== Central carbon metabolites in human SGBS cells at day 9 versus day 0 of adipogenic differentiation ==

SGBS cells, a human preadipocyte strain, were differentiated in serum-free medium with insulin, cortisol and triiodothyronine after a four-day induction with rosiglitazone, dexamethasone and IBMX. Cells at day 9, when lipid droplets are accumulating, are compared with undifferentiated day-0 preadipocytes. Metabolites of glycolysis and the TCA cycle were measured by targeted LC-MS/MS.

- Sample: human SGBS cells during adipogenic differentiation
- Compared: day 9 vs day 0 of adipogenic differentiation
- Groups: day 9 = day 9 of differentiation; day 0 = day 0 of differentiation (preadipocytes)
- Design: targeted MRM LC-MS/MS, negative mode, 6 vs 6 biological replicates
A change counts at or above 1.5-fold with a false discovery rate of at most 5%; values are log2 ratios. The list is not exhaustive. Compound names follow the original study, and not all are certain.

Of 14 compounds compared, 5 were higher and 7 lower in “day 9” than in “day 0”.

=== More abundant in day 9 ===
Acetyl-CoA: +2.6, 6/6 agree, q=1e-10; 3-Phosphoglyceric acid: +2.0, 6/6 agree, q=2e-07; Phosphoenolpyruvic acid: +1.7, 6/6 agree, q=3e-09; Oxaloacetic acid: +1.4, 6/6 agree, q=3e-09; Pyruvic acid: +0.7, 6/6 agree, q=9e-07.

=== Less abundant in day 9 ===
2-Oxoglutaric acid: -2.8, 6/6 agree, q=8e-12; Succinic acid: -2.7, 6/6 agree, q=1e-08; Citric acid: -2.0, 6/6 agree, q=1e-07; Fructose 1,6-bisphosphate: -2.0, 6/6 agree, q=6e-07; Aconitic acid: -2.0, 6/6 agree, q=7e-08; Fumaric acid: -1.2, 6/6 agree, q=6e-10; Malic acid: -1.1, 6/6 agree, q=2e-07.

Acetyl-CoA rises about sixfold, and the lower glycolytic intermediates 3-phosphoglycerate and phosphoenolpyruvate are also higher. 2-Oxoglutarate, succinate and citrate are among the most reduced. A high acetyl-CoA level is in keeping with the demand for fatty acid synthesis in developing adipocytes.